## Collagen XVIII (O93419), Gallus gallus

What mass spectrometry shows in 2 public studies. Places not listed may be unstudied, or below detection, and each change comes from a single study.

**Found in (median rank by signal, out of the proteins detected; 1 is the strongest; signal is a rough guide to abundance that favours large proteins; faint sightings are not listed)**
- breast muscle: no. 700 of 1300 (1 study)
- chondrogenic micromass culture: no. 3400 of 5900 (1 study)

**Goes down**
- chondrogenic micromass cultures from chicken embryonic limb bud chondroprogenitor cells; day 15 vs day 1 of chondrogenic culture: quantified only in Day 1 (n=3)
- chondrogenic micromass cultures from chicken embryonic limb bud chondroprogenitor cells; day 6 vs day 1 of chondrogenic culture: 1.7x (n=3)